CTBS (Chitobiase), Sus scrofa

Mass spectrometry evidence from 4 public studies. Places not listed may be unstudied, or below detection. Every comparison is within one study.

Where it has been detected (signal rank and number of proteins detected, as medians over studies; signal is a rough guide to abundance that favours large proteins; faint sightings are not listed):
  pancreas; #3100 of 6500 (2 studies, 2500 to 3800)
  pituitary gland; #3600 of 6400 (1 study)

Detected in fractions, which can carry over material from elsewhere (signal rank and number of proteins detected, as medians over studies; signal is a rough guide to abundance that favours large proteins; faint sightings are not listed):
  seminal plasma, extracellular vesicles; #300 of 1800 (1 study)